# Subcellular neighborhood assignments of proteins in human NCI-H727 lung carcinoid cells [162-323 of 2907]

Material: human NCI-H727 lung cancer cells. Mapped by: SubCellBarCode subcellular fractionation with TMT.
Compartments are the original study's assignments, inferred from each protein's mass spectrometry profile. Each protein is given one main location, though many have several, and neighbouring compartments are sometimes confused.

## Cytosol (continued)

| Gene name | Description | Note |
| --- | --- | --- |
| GID4 | Glucose-induced degradation protein 4 homolog |  |
| GLCCI1 | Glucocorticoid-induced transcript 1 protein |  |
| GPX4 | Phospholipid hydroperoxide glutathione peroxidase GPX4 |  |
| GSDME | Gasdermin-E |  |
| GSTCD | Glutathione S-transferase C-terminal domain-containing protein |  |
| GSTM3 | Glutathione S-transferase Mu 3 |  |
| GSTP1 | Glutathione S-transferase P |  |
| GYG2 | Glycogenin-2 |  |
| HEATR5A | HEAT repeat-containing protein 5A |  |
| HEATR5B | HEAT repeat-containing protein 5B |  |
| HECTD3 | E3 ubiquitin-protein ligase HECTD3 |  |
| HECTD4 | Probable E3 ubiquitin-protein ligase HECTD4 | UniProt's location: membrane |
| HERC1 | Probable E3 ubiquitin-protein ligase HERC1 |  |
| HIP1R | Huntingtin-interacting protein 1-related protein |  |
| HPRT1 | Hypoxanthine-guanine phosphoribosyltransferase |  |
| HPS5 | BLOC-2 complex member HPS5 |  |
| HPS6 | BLOC-2 complex member HPS6 |  |
| HSPA12A | Heat shock 70 kDa protein 12A |  |
| HTT | Huntingtin |  |
| IARS | Isoleucine--tRNA ligase, cytoplasmic |  |
| IFT140 | Intraflagellar transport protein 140 homolog |  |
| IFT46 | Intraflagellar transport protein 46 homolog |  |
| IFT52 | Intraflagellar transport protein 52 homolog | UniProt's location: cell projection and cilium |
| IFT80 | Intraflagellar transport protein 80 homolog |  |
| IFT81 | Intraflagellar transport protein 81 homolog |  |
| IFT88 | Intraflagellar transport protein 88 homolog |  |
| INPP4A | Inositol polyphosphate-4-phosphatase type I A |  |
| IPO7 | Importin-7 |  |
| IPO9 | Importin-9 |  |
| IQCB1 | IQ calmodulin-binding motif-containing protein 1 |  |
| KCMF1 | E3 ubiquitin-protein ligase KCMF1 |  |
| KEAP1 | Kelch-like ECH-associated protein 1 |  |
| KIAA0586 | Protein TALPID3 |  |
| KIAA0930 | Uncharacterized protein KIAA0930 |  |
| KIF13B | Kinesin-like protein KIF13B |  |
| KLHL11 | Kelch-like protein 11 |  |
| KLHL22 | Kelch-like protein 22 |  |
| KLHL23 | Kelch-like protein 23 |  |
| KLHL26 | Kelch-like protein 26 |  |
| KLHL8 | Kelch-like protein 8 |  |
| KSR1 | Kinase suppressor of Ras 1 |  |
| LARS | leucine--tRNA ligase |  |
| LIMD2 | LIM domain-containing protein 2 |  |
| LRBA | Lipopolysaccharide-responsive and beige-like anchor protein | UniProt's location: cell membrane and endoplasmic reticulum |
| LRRC14 | Leucine-rich repeat-containing protein 14 |  |
| LTV1 | Protein LTV1 homolog |  |
| LYSMD2 | LysM and putative peptidoglycan-binding domain-containing protein 2 |  |
| LZTR1 | Leucine-zipper-like transcriptional regulator 1 | UniProt's location: endomembrane system and recycling endosome |
| MADD | MAP kinase-activating death domain protein |  |
| MAGED1 | Melanoma-associated antigen D1 |  |
| MAGED2 | Melanoma-associated antigen D2 |  |
| MALT1 | Mucosa-associated lymphoid tissue lymphoma translocation protein 1 |  |
| MAP2K2 | Dual specificity mitogen-activated protein kinase kinase 2 |  |
| MAP2K6 | Dual specificity mitogen-activated protein kinase kinase 6 |  |
| MAP2K7 | Dual specificity mitogen-activated protein kinase kinase 7 |  |
| MAP3K2 | Mitogen-activated protein kinase kinase kinase 2 |  |
| MAP3K21 | Mitogen-activated protein kinase kinase kinase 21 |  |
| MAP3K5 | Mitogen-activated protein kinase kinase kinase 5 |  |
| MAP3K6 | Mitogen-activated protein kinase kinase kinase 6 |  |
| MAPK7 | Mitogen-activated protein kinase 7 |  |
| MAPKAP1 | Target of rapamycin complex 2 subunit MAPKAP1 |  |
| MAST2 | Microtubule-associated serine/threonine-protein kinase 2 |  |
| MB21D2 | Nucleotidyltransferase MB21D2 |  |
| METAP2 | Methionine aminopeptidase 2 |  |
| METTL21A | Protein N-lysine methyltransferase METTL21A |  |
| MID1IP1 | Mid1-interacting protein 1 |  |
| MINK1 | Misshapen-like kinase 1 |  |
| MITD1 | MIT domain-containing protein 1 | UniProt's location: late endosome membrane and midbody |
| MKLN1 | Muskelin |  |
| MLXIP | MLX-interacting protein |  |
| MTMR3 | Phosphatidylinositol-3,5-bisphosphate 3-phosphatase MTMR3 |  |
| MTMR6 | Phosphatidylinositol-3,5-bisphosphate 3-phosphatase MTMR6 |  |
| MTMR9 | Myotubularin-related protein 9 |  |
| MTPN | Myotrophin |  |
| MYD88 | Myeloid differentiation primary response protein MyD88 |  |
| MYH9 | Myosin-9 |  |
| MYL12A | Myosin regulatory light chain 12A |  |
| MYL12B | Myosin regulatory light chain 12B |  |
| MYL9 | Myosin regulatory light polypeptide 9 |  |
| MYO10 | Unconventional myosin-X |  |
| MYO15B | Unconventional myosin-XVB |  |
| MYO9B | Unconventional myosin-IXb |  |
| MYOM3 | Myomesin-3 |  |
| MZT1 | Mitotic-spindle organizing protein 1 |  |
| MZT2B | Mitotic-spindle organizing protein 2B |  |
| N4BP2 | NEDD4-binding protein 2 |  |
| NANP | N-acylneuraminate-9-phosphatase |  |
| NAPB | Beta-soluble NSF attachment protein | UniProt's location: membrane |
| NBEAL1 | Neurobeachin-like protein 1 |  |
| NCAPG | Condensin complex subunit 3 |  |
| NCKIPSD | NCK-interacting protein with SH3 domain | UniProt's location: nucleus |
| NECAB3 | N-terminal EF-hand calcium-binding protein 3 | UniProt's location: Golgi |
| NEK1 | Serine/threonine-protein kinase Nek1 |  |
| NEK3 | Serine/threonine-protein kinase Nek3 |  |
| NEK9 | Serine/threonine-protein kinase Nek9 |  |
| NFATC4 | Nuclear factor of activated T-cells, cytoplasmic 4 |  |
| NT5C3B | 7-methylguanosine phosphate-specific 5'-nucleotidase |  |
| NUDT12 | NAD-capped RNA hydrolase NUDT12 |  |
| OBSL1 | Obscurin-like protein 1 |  |
| PARVA | Alpha-parvin |  |
| PCBP3 | Poly(rC)-binding protein 3 |  |
| PCYT1B | Choline-phosphate cytidylyltransferase B |  |
| PDCD6IP | Programmed cell death 6-interacting protein |  |
| PDE3A | cGMP-inhibited 3',5'-cyclic phosphodiesterase 3A |  |
| PDPK1 | 3-phosphoinositide-dependent protein kinase 1 |  |
| PEBP1 | Phosphatidylethanolamine-binding protein 1 |  |
| PEX5 | Peroxisomal targeting signal 1 receptor |  |
| PHKA1 | Phosphorylase b kinase regulatory subunit alpha, skeletal muscle isoform | UniProt's location: cell membrane |
| PHKA2 | Phosphorylase b kinase regulatory subunit alpha, liver isoform | UniProt's location: cell membrane |
| PHKB | Phosphorylase b kinase regulatory subunit beta | UniProt's location: cell membrane |
| PHKG2 | Phosphorylase b kinase gamma catalytic chain, liver/testis isoform |  |
| PHLDB3 | Pleckstrin homology-like domain family B member 3 |  |
| PID1 | PTB-containing, cubilin and LRP1-interacting protein |  |
| PIDD1 | p53-induced death domain-containing protein 1 |  |
| PIK3C3 | Phosphatidylinositol 3-kinase catalytic subunit type 3 |  |
| PIK3CA | Phosphatidylinositol 4,5-bisphosphate 3-kinase catalytic subunit alpha isoform |  |
| PIKFYVE | 1-phosphatidylinositol 3-phosphate 5-kinase |  |
| PIP5K1C | Phosphatidylinositol 4-phosphate 5-kinase type-1 gamma |  |
| PLEKHO2 | Pleckstrin homology domain-containing family O member 2 |  |
| PLIN3 | Perilipin-3 |  |
| POTEE | POTE ankyrin domain family member E |  |
| PPFIBP2 | Liprin-beta-2 |  |
| PPP1R14A | Protein phosphatase 1 regulatory subunit 14A |  |
| PPP1R3B | Protein phosphatase 1 regulatory subunit 3B |  |
| PPP2R3C | Serine/threonine-protein phosphatase 2A regulatory subunit B'' subunit gamma |  |
| PPP2R5B | Serine/threonine-protein phosphatase 2A 56 kDa regulatory subunit beta isoform |  |
| PPP4R1 | Serine/threonine-protein phosphatase 4 regulatory subunit 1 |  |
| PPP4R4 | Serine/threonine-protein phosphatase 4 regulatory subunit 4 |  |
| PPP6R2 | Serine/threonine-protein phosphatase 6 regulatory subunit 2 |  |
| PRAG1 | Inactive tyrosine-protein kinase PRAG1 |  |
| PRKAG1 | 5'-AMP-activated protein kinase subunit gamma-1 |  |
| PRR5L | Proline-rich protein 5-like |  |
| PRUNE1 | Exopolyphosphatase PRUNE1 |  |
| PSMA1 | Proteasome subunit alpha type-1 |  |
| PSMA3 | Proteasome subunit alpha type-3 |  |
| PSMA4 | Proteasome subunit alpha type-4 |  |
| PSMA5 | Proteasome subunit alpha type-5 |  |
| PSMA6 | Proteasome subunit alpha type-6 |  |
| PSMA7 | Proteasome subunit alpha type-7 |  |
| PSMB1 | Proteasome subunit beta type-1 |  |
| PSMB10 | Proteasome subunit beta type-10 |  |
| PSMB2 | Proteasome subunit beta type-2 |  |
| PSMB5 | Proteasome subunit beta type-5 |  |
| PSMB6 | Proteasome subunit beta type-6 |  |
| PSMB7 | Proteasome subunit beta type-7 |  |
| PSMB8 | Proteasome subunit beta type-8 |  |
| PSMB9 | Proteasome subunit beta type-9 |  |
| PSMC1 | 26S proteasome regulatory subunit 4 |  |
| PSMC2 | 26S proteasome regulatory subunit 7 |  |
| PSMC3 | 26S proteasome regulatory subunit 6A |  |
| PSMC4 | 26S proteasome regulatory subunit 6B |  |
| PSMC5 | 26S proteasome regulatory subunit 8 |  |
| PSMC6 | 26S proteasome regulatory subunit 10B |  |
| PSMD1 | 26S proteasome non-ATPase regulatory subunit 1 |  |
| PSMD11 | 26S proteasome non-ATPase regulatory subunit 11 |  |
| PSMD12 | 26S proteasome non-ATPase regulatory subunit 12 |  |
| PSMD13 | 26S proteasome non-ATPase regulatory subunit 13 |  |
| PSMD2 | 26S proteasome non-ATPase regulatory subunit 2 |  |
| PSMD3 | 26S proteasome non-ATPase regulatory subunit 3 |  |
| PSMD4 | 26S proteasome non-ATPase regulatory subunit 4 |  |
| PSMD6 | 26S proteasome non-ATPase regulatory subunit 6 |  |
| PSMD7 | 26S proteasome non-ATPase regulatory subunit 7 |  |